Title: Sus scrofa Deaminated glutathione amidase isoform X2 (NIT1)

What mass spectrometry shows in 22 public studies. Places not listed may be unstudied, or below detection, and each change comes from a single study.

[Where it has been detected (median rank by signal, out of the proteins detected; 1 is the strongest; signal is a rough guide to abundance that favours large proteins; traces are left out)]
  kidney	rank 400 of 3300 (1 study)
  fermented sausage (Sus scrofa with Lactococcus lactis)	rank 420 of 1900 (1 study)
  liver	rank 800 of 3700 (2 studies, 640 to 950)
  cerebral cortex	rank 1200 of 4600 (1 study)
  caudate nucleus	rank 1400 of 5100 (1 study)
  pancreas	rank 1600 of 6500 (2 studies, 1300 to 1900)
  sperm	rank 850 of 1500 (2 studies, 580 to 1100)
  sperm	rank 1000 of 1700 (1 study)
  pituitary gland	rank 2000 of 6400 (1 study)
  granulosa cells	rank 2100 of 4300 (1 study)
  pancreatic ductal organoids	rank 3000 of 8300 (1 study)
  heart left ventricle	rank 2000 of 3500 (1 study)
  skeletal muscle	rank 1900 of 3000 (1 study)
  lung	rank 2400 of 4600 (1 study)
  endometrium	rank 2700 of 5100 (1 study)
  longissimus dorsi muscle	rank 2700 of 5100 (1 study)
  anterior pituitary cells	rank 3700 of 6400 (1 study)
  lung	rank 3800 of 6100 (1 study)

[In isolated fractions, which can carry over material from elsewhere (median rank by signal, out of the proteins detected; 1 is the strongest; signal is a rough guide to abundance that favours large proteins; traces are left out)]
  kidney, cytosol	rank 330 of 1600 (1 study)

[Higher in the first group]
  6 months vs 0 months old, large-body Lijiang pigs, in longissimus dorsi muscle of large-body Lijiang pigs: 3.5x (n=3)
  6 months vs 0 months old, small-body Lijiang pigs, in longissimus dorsi muscle of small-body Lijiang pigs: 4.4x (n=3)

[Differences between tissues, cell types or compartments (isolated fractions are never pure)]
  jejunum vs proximal colon, in gastrointestinal mucus of adult pig: 1.4x higher (n=3)